Membrane protein, putative (SAOUHSC_02753), Staphylococcus aureus

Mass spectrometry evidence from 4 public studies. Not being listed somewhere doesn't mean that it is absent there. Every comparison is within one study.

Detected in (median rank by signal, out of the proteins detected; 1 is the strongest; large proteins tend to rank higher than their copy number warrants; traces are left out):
- cultured cells | #850 of 1500 (1 study)

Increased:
- A549 cell infection environment vs TSB medium — ciprofloxacin-resistant Staphylococcus aureus (strain NCTC 8325 background) — 4.1-fold (n=3)
- TiO2 nanotube surface vs plain 3D-printed titanium surface — Staphylococcus aureus NCTC 8325 bacteria adhered to 3D-printed Ti-6Al-4V ELI surfaces for 8 h — 2.5-fold (n=3)

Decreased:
- pknB deletion vs wild type — Staphylococcus aureus cultures exposed to acidic DMEM — 1.5-fold (n=4)
- monensin-resistant mutant 2 vs susceptible parent strain — Staphylococcus aureus USA300 JE2 strains grown in Mueller-Hinton broth — 17-fold (n=2)
- monensin-resistant mutant 4 vs susceptible parent strain — Staphylococcus aureus USA300 JE2 strains grown in Mueller-Hinton broth — 27-fold (n=2)